== Uncharacterized glycosyltransferase YwdF (ywdF), Bacillus subtilis [P39614] ==

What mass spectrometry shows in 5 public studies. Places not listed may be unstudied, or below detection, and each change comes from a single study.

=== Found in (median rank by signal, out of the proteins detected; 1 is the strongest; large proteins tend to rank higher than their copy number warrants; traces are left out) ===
cultured cells: #900 of 1800 (4 studies, 820 to 1000)
pellicle biofilm: #1300 of 2500 (1 study)

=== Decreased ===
pellicle biofilm of Bacillus subtilis NCIB 3610; 20 h vs 8 h of biofilm growth: 1.6x (n=3)
pellicle biofilm of Bacillus subtilis NCIB 3610; 32 h vs 8 h of biofilm growth: 1.7x (n=3)